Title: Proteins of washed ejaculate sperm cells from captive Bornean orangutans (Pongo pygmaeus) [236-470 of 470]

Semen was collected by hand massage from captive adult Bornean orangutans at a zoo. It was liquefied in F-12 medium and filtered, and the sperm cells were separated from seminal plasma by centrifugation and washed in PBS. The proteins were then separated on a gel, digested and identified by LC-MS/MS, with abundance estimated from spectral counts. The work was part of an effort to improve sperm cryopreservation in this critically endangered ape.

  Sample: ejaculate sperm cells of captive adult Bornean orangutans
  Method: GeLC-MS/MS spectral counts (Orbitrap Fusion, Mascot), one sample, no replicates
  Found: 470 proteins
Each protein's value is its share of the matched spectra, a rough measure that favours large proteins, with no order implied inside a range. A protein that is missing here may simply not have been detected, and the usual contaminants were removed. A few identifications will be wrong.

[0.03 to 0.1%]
  A0A2I3TDV9 IF rod domain-containing protein
  A0A2I3TNL5 10 kDa heat shock protein, mitochondrial
  A0A2J8KAW3 Rhophilin associated tail protein 1B
  ABHD10 Palmitoyl-protein thioesterase ABHD10, mitochondrial [A0A6D2YBY3]
  ABHD11 sn-1-specific diacylglycerol lipase ABHD11 [A0A6D2Y4K4]
  ACAA2 ACAA2 isoform 1 [A0A6D2WLY1]
  ACADS Short-chain specific acyl-CoA dehydrogenase, mitochondrial [A0A6D2Y105]
  ACAT2 ACAT2 isoform 1 [A0A6D2XRE7]
  ACOT13 Acyl-coenzyme A thioesterase 13 [A0A6D2VUJ7]
  ACOT7 palmitoyl-CoA hydrolase [A0A2I3RXR4]
  ACP1 Low molecular weight phosphotyrosine protein phosphatase [A0A2I3TIX4]
  ACPP acid phosphatase [Q3I1Z6] from Pongo pygmaeus
  ACR Acrosin [A0A2I3T8F4]
  ACRV1 Acrosomal vesicle protein 1 [H2Q526]
  ACTL9 Actin like 9 [H2RE37]
  AHCY Adenosylhomocysteinase [A0A2I3TDB1]
  ALDOC Fructose-bisphosphate aldolase C [Q5R1X4]
  AMY1C Alpha-amylase [A0A2J8MHT2]
  ANXA3 Annexin [A0A6D2XFG9]
  ANXA5 Annexin A5 [Q5R1W0]
  AQP5 Aquaporin-5 [H2Q5W2]
  ARL8B ADP-ribosylation factor-like protein 8B [A0A6D2VYH7]
  ARPC4 Actin-related protein 2/3 complex subunit 4 [A0A2I3T5A0]
  ART3 NAD(P)(+)--arginine ADP-ribosyltransferase [A0A6D2X3L4]
  ATP1B3 Sodium/potassium-transporting ATPase subunit beta [A0A6D2VSP8]
  BPNT1 3'(2'),5'-bisphosphate nucleotidase 1 [K7D3Y3]
  CCDC105 CCDC105 isoform 1 [A0A6D2WYB0]
  CK820_G0000011 Protein-L-isoaspartate O-methyltransferase [A0A2J8PRY9]
  CK820_G0004557 Ubiquitin carboxyl-terminal hydrolase [K7AU35]
  CK820_G0007136 DNAH8 isoform 1 [A0A2J8NZF7]
  CK820_G0007280 Radial spoke head protein 9 homolog [A0A2J8P0C3]
  CK820_G0007406 EF-hand domain-containing protein 1 [A0A2J8P0X7]
  CK820_G0008097 Transcription factor A, mitochondrial [K7BD22]
  CK820_G0011470 Malic enzyme [K7BB68]
  CK820_G0012132 Adenylate kinase 8 [A0A2J8NAJ2]
  CK820_G0013753 T0048589 isoform 1 [A0A6D2XND4]
  CK820_G0017054 Electron transfer flavoprotein-ubiquinone oxidoreductase [K7B508]
  CK820_G0020997 Nucleoside diphosphate kinase [A0A2J8MFP7]
  CK820_G0025090 ubiquitinyl hydrolase 1 [A0A6D2WJC6]
  CK820_G0026029 Testis-specific serine/threonine-protein kinase 6 [A0A6D2WYI1]
  CK820_G0026077 Inositol-3-phosphate synthase 1 [A0A2J8LT61]
  CK820_G0028539 LRRC37B isoform 1 [A0A2J8LIS4]
  CK820_G0030538 LYPD4 isoform 2 [A0A2J8QGG0]
  CK820_G0031266 Septin [A0A2J8LAF4]
  CK820_G0032305 Aminopeptidase [A0A6D2Y2F6]
  CK820_G0034591 3-hydroxyisobutyrate dehydrogenase [A0A2J8KZ51]
  CK820_G0036537 Pyruvate kinase [A0A2J8KR86]
  CK820_G0036648 Alpha-mannosidase 2C1 [A0A2J8KS76]
  CK820_G0038399 CYLC1 isoform 2 [A0A2J8KJ32]
  CK820_G0041677 Alkaline phosphatase [A0A6D2XXV1]
  CK820_G0043737 Glutathione S-transferase [A0A2J8JXM2]
  CK820_G0043859 Ubiquitin-like modifier-activating enzyme 1 [A0A2J8JWT6]
  CK820_G0044197 ODF3 isoform 2 [A0A2J8JW73]
  CK820_G0045004 Elongation factor 2 [A0A6D2XUM6]
  CK820_G0045095 Long-chain-fatty-acid--CoA ligase ACSBG2 [A0A2J8JRK8]
  CK820_G0045220 NUP210L isoform 1 [A0A2J8Q3B2]
  CK820_G0047965 Rho GDP-dissociation inhibitor 1 [A0A2J8JG02]
  CK820_G0051575 Thioredoxin domain-containing protein 2 [A0A2J8J0H5]
  CK820_G0053149 SPACA5 isoform 1 [A0A663D795]
  CPOX Oxygen-dependent coproporphyrinogen-III oxidase, mitochondrial [A0A6D2WWV4]
  CPT2 Carnitine O-palmitoyltransferase 2, mitochondrial [A0A6D2XSQ8]
  CRYZ Quinone oxidoreductase [H2PZ89]
  CSNK2B Casein kinase II subunit beta [A0A2I3TLD4]
  CTSF Cathepsin F [H2Q471]
  CUTC Copper homeostasis protein cutC homolog [A0A6D2XMD6]
  DCAKD Dephospho-CoA kinase domain-containing protein [A0A6D2WXJ0]
  DHRS11 Dehydrogenase/reductase SDR family member 11 [A0A6D2WAN2]
  DMAC2L ATP5S isoform 8 [A0A6D2X2I8]
  DNPEP Aspartyl aminopeptidase [A0A6D2XA74]
  ECHS1 Enoyl-CoA hydratase, mitochondrial [H2R120]
  EFHC2 EF-hand domain-containing family member C2 [A0A6D2X6P9]
  EIF4A1 Eukaryotic initiation factor 4A-I [A5A6N4]
  EIF6 Eukaryotic translation initiation factor 6 [A0A6D2XB08]
  ETFA Electron transfer flavoprotein subunit alpha [A0A6D2Y7P0]
  FAHD2A Fumarylacetoacetate hydrolase domain containing 2A [K7BQT9]
  FSCN3 Fascin [A0A6D2WXN5]
  FTH1 Ferritin [A0A2J8LDE9]
  GDI2 Rab GDP dissociation inhibitor [A0A6D2XNT5]
  GLIPR1L1 GLIPR1L1 isoform 4 [A0A6D2WJT7]
  GLRX3 Glutaredoxin-3 [A0A2I3SMT6]
  GRHPR Glyoxylate reductase/hydroxypyruvate reductase [A0A6D2W2V7]
  GSTT2 glutathione transferase [G9J6Q9]
  HBB Hemoglobin subunit beta [P68873]
  HPRT1 Hypoxanthine-guanine phosphoribosyltransferase [A5A6I1]
  HSPA4L Heat shock 70 kDa protein 4L [A0A6D2W415]
  HSPA8 Heat shock cognate 71 kDa protein [A0A2J8N1X7]
  IDH1 Isocitrate dehydrogenase [A0A2I3T474]
  IDH3B Isocitrate dehydrogenase [A0A2I3SYM4]
  IZUMO3 IZUMO3 isoform 1 [A0A6D2WD77]
  LDHB L-lactate dehydrogenase B chain [A5A6N7]
  LGALS3 Galectin [A0A6D2VZD3]
  LOC101057829 MSP domain-containing protein [A0A2I3TAS0]
  LOC742388 UPAR/Ly6 domain-containing protein [H2R618]
  LPL Lipoprotein lipase [A0A6D2WUG4]
  LRRC37A Leucine rich repeat containing 37A [K7CY88]
  LYZL4 LYZL4 isoform 1 [A0A663DGK7]
  MLF1 Myeloid leukemia factor 1 [H2R7Y9]
  MPST Sulfurtransferase [A0A6D2WM17]
  NAGA Alpha-galactosidase [A0A2J8LMZ2]
  NAXE NAD(P)H-hydrate epimerase [A0A6D2X8A9]
  NDRG3 NDRG family member 3 [A0A2I3TP26]
  NDUFA13 NADH dehydrogenase [ubiquinone] 1 alpha subcomplex subunit 13 [Q0MQ90]
  NDUFA6 NADH dehydrogenase [ubiquinone] 1 alpha subcomplex subunit 6 [Q0MQA5]
  NDUFA9 NADH dehydrogenase [ubiquinone] 1 alpha subcomplex subunit 9, mitochondrial [Q0MQB4]
  NDUFB10 NADH dehydrogenase [ubiquinone] 1 beta subcomplex subunit 10 [Q0MQF3]
  NDUFB3 NADH dehydrogenase [ubiquinone] 1 beta subcomplex subunit 3 [Q0MQD0] from Pongo pygmaeus
  NDUFC2 NADH dehydrogenase [ubiquinone] 1 subunit C2 [Q0MQF7] from Pongo pygmaeus
  NDUFS2 NADH dehydrogenase [ubiquinone] iron-sulfur protein 2, mitochondrial [Q0MQG3] from Pongo pygmaeus
  NDUFS5 NADH dehydrogenase [ubiquinone] iron-sulfur protein 5 [Q0MQH4]
  NDUFV1 NADH dehydrogenase [ubiquinone] flavoprotein 1, mitochondrial [Q0MQI4] from Pongo pygmaeus
  NME8 Thioredoxin domain-containing protein 3 [A0A2J8PZ64]
  NPC2 NPC intracellular cholesterol transporter 2 [P61917]
  NT5C1B 5'-nucleotidase, cytosolic IB [A0A2I3RC86]
  NUDT2 Bis(5'-nucleosyl)-tetraphosphatase [asymmetrical] [A0A6D2XUR3]
  NUTF2 Nuclear transport factor 2 [A0A6D2X2U0]
  PDHA1 Pyruvate dehydrogenase E1 component subunit alpha, somatic form, mitochondrial [A5A6L0]
  PDIA3 Protein disulfide-isomerase [A0A6D2WIU8]
  PFKFB2 6-phosphofructo-2-kinase/fructose-2,6-bisphosphatase 2 [H2Q113]
  PGD 6-phosphogluconate dehydrogenase, decarboxylating [A0A6D2WYL0]
  PGK1 Phosphoglycerate kinase 1 [A5A6K4]
  PHF7 E3 ubiquitin-protein ligase PHF7 [A0A6D2XEL3]
  PLA2G2A Phospholipase A2 [A0A6D2WHA9]
  PPP1R7 Protein phosphatase 1 regulatory subunit 7 [A0A2I3SG93]
  PSMA7 Proteasome subunit alpha type [A0A6D2W421]
  PSMB1 Proteasome subunit beta [A0A6D2X281]
  PSMB3 Proteasome subunit beta [A0A6D2W6A7]
  PSMB7 Proteasome subunit beta [K7DMY3]
  PSMC1 26S proteasome regulatory subunit 4 [A0A6D2XGD3]
  PSMC2 26S proteasome regulatory subunit 7 [H2QV66]
  PSMC4 Proteasome 26S subunit, ATPase 4 [A0A2I3TDC1]
  PSMC6 Proteasome 26S subunit, ATPase 6 [A0A2I3TKH6]
  PSMD13 26S proteasome non-ATPase regulatory subunit 13 [A0A2I3S463]
  PSMD2 26S proteasome non-ATPase regulatory subunit 2 [A0A6D2XUP4]
  PSMD6 26S proteasome non-ATPase regulatory subunit 6 [H2QMW3]
  PSMD7 26S proteasome non-ATPase regulatory subunit 7 [A0A6D2WXV7]
  PTGES3 Prostaglandin E synthase 3 [A0A6D2WU71]
  Q2VIM6 S-(hydroxymethyl)glutathione dehydrogenase
  RAB8A small monomeric GTPase [A0A6D2XR50]
  RAN GTP-binding nuclear protein Ran [A0A2I3SX23]
  RBP2 RBP2 isoform 3 [A0A6D2WUT4]
  RHOC Ras homolog family member C [A0A2I3S4I6]
  RMDN1 Regulator of microtubule dynamics protein 1 [H2R289]
  ROPN1L Ropporin-1-like protein [A0A2J8L4P9]
  RPL13 60S ribosomal protein L13 [A0A2J8J0C9]
  SAXO1 SAXO1 isoform 1 [A0A6D2W282]
  SDHC Succinate dehydrogenase cytochrome b560 subunit, mitochondrial [A0A2I3TQH4]
  SEPTIN7 Septin-7 [Q5R1W1]
  SERPINB6 Serpin B6 [A0A2I3TGP4]
  SLC25A1 Tricarboxylate transport protein, mitochondrial [A0A6D2W029]
  SLC25A20 Mitochondrial carnitine/acylcarnitine carrier protein [A0A6D2WF79]
  SLC25A4 ADP/ATP translocase [A0A6D2XUA6]
  SLC25A5 ADP/ATP translocase [A0A6D2XMQ0]
  SLPI Secretory leukocyte peptidase inhibitor [A4K2P4]
  SPACDR C7orf61 isoform 1 [A0A6D2WFG3]
  SPMIP4 Chromosome 7 open reading frame 31 [H2QUA5]
  SPMIP5 Sperm microtubule inner protein 5 [A0A2I3TF06]
  ST13 ST13 isoform 1 [A0A6D2YAV2]
  STIP1 Stress-induced-phosphoprotein 1 [A0A6D2WMZ9]
  SUCLG1 Succinate--CoA ligase [H2QI84]
  TMEM190 TMEM190 isoform 1 [A0A6D2WIY9]
  TMEM89 TMEM89 isoform 1 [A0A6D2X248]
  TPP2 Tripeptidyl-peptidase 2 [H2R1Z4]
  TSN Translin [A0A6D2X578]
  TUFM Elongation factor Tu [K7CGJ1]
  UBE2V1 Ubiquitin conjugating enzyme E2 V1 [K7DI65]
  UQCRQ Cytochrome b-c1 complex subunit 8 [H2QRH0]
  VRK3 Serine/threonine-protein kinase VRK3 [K7CHA3]
  WBP2NL WBP2 N-terminal like [A0A2J8LN03]

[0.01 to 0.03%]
  ALDH6A1 Methylmalonate-semialdehyde/malonate-semialdehyde dehydrogenase [acylating], mitochondrial [A0A6D2WL42]
  AP1M1 AP1M1 isoform 3 [A0A6D2X3W8]
  ATP5IF1 ATPase inhibitor, mitochondrial [A0A6D2XL54]
  AZGP1 Zinc-alpha-2-glycoprotein [H2QV12]
  B2M Beta-2-microglobulin [P61770]
  BCOR BCL6 corepressor [K7B6E1]
  C15H15orf48 Chromosome 15 C15orf48 homolog [A0A2I3SEX6]
  CAPZA1 F-actin-capping protein subunit alpha [H2RCS8]
  CCDC63 CCDC63 isoform 2 [A0A6D2VTG2]
  CD47 Leukocyte surface antigen CD47 [K7CLT9]
  CFAP77 Cilia and flagella associated protein 77 [A0A2I3SLB8]
  CHDH Choline dehydrogenase [A0A2J8P7Z9]
  CK820_G0001697 FSIP2 isoform 1 [A0A2J8PRQ1]
  CK820_G0008771 RPL32 isoform 3 [A0A2J8NNS9]
  CK820_G0015063 Acylphosphatase [A0A2J8N395]
  CK820_G0026623 Eukaryotic peptide chain release factor subunit 1 [K7A7M8]
  CK820_G0029286 OPLAH isoform 2 [A0A2J8LG81]
  CK820_G0035224 CST3 isoform 1 [A0A6D2XNN6]
  CK820_G0036927 Mitochondrial 2-oxoglutarate/malate carrier protein [A0A2J8KQM8]
  CK820_G0041714 Electron transfer flavoprotein subunit beta [A0A2J8Q6R7]
  CK820_G0043000 SUN5 isoform 2 [A0A2J8JY72]
  CK820_G0048998 RABL2A isoform 9 [A0A2J8JBH0]
  CK820_G0049687 Aminopeptidase [K7B1Z1]
  CK820_G0051525 IZUMO2 isoform 2 [A0A2J8J159]
  CK820_G0053724 von Willebrand factor A domain-containing protein 1 [A0A6D2WZ97]
  CLTC Clathrin heavy chain [K7CCE3]
  COX6B1 Cytochrome c oxidase subunit [H2QG35]
  CSNK2A2 Casein kinase II subunit alpha [A0A6D2Y5F5]
  CYB5R2 NADH-cytochrome b5 reductase [A0A2J8P665]
  DGUOK DGUOK isoform 2 [A0A6D2XDZ1]
  DUT Deoxyuridine 5'-triphosphate nucleotidohydrolase [A0A6D2WD70]
  DYNLRB1 DYNLRB1 isoform 4 [A0A6D2XU97]
  ERG28 ERG28 isoform 1 [A0A6D2Y3W8]
  ESD S-formylglutathione hydrolase [A0A6D2WVC6]
  EZR Ezrin [A0A2I3TXF9]
  FAM3D FAM3 metabolism regulating signaling molecule D [A0A2J8P7L1]
  FNDC8 Fibronectin type III domain-containing protein 8 [H2QCP2]
  FTL Ferritin [H2RFV3]
  G2HII2 IIIG9 protein
  GPX5 Glutathione peroxidase [A0A2I3S834]
  HDHD2 Haloacid dehalogenase-like hydrolase domain-containing protein 2 [H2R6Q8]
  IDH2 Isocitrate dehydrogenase [A0A6D2WVT1]
  MAOA Amine oxidase [A0A6D2W9C7]
  MSRB2 Peptide-methionine (R)-S-oxide reductase [A0A6D2YC08]
  NAXD ATP-dependent (S)-NAD(P)H-hydrate dehydratase [A0A2I3RWP7]
  NME5 Nucleoside diphosphate kinase homolog 5 [H2QRJ9]
  ODAD2 Outer dynein arm-docking complex subunit 2 [H2R7R5]
  OXCT1 Succinyl-CoA:3-ketoacid-coenzyme A transferase [A0A2I3T5J5]
  PATE1 Prostate and testis expressed 1 [A0A2J8N1F6]
  PDCD6IP Programmed cell death 6-interacting protein [H2QM96]
  PGAM5 Serine/threonine-protein phosphatase PGAM5, mitochondrial [K7DH40]
  PPIB Peptidyl-prolyl cis-trans isomerase [A0A6D2WXC6]
  PPP2CA Serine/threonine-protein phosphatase [K7DAZ4]
  PPP4C Serine/threonine-protein phosphatase [A0A6D2X2R4]
  PSMD8 26S proteasome non-ATPase regulatory subunit 8 [H2QG82]
  PTGR1 Prostaglandin reductase 1 [A0A6D2XP52]
  PTGR2 Prostaglandin reductase 2 [H2Q8K7]
  RAC1 small monomeric GTPase [A0A2I3RVA9]
  RPS16 Small ribosomal subunit protein uS9 [A0A2I3TPT6]
  SH3GLB1 Endophilin-B1 [A0A6D2X7Y6]
  TSSK2 non-specific serine/threonine protein kinase [A0A6D2Y6B5]
  TTC39D Tetratricopeptide repeat protein 39B [A0A2I3TDM7]
  TXN Thioredoxin [A0A6D2XHK4]
  UBXN6 UBX domain-containing protein 6 [A0A6D2XPZ7]
  XPO7 Exportin 7 [A0A2I3S676]
  YARS2 Tyrosine--tRNA ligase [A0A6D2XHX3]
  ZPBP2 ZPBP2 isoform 3 [A0A6D2Y335]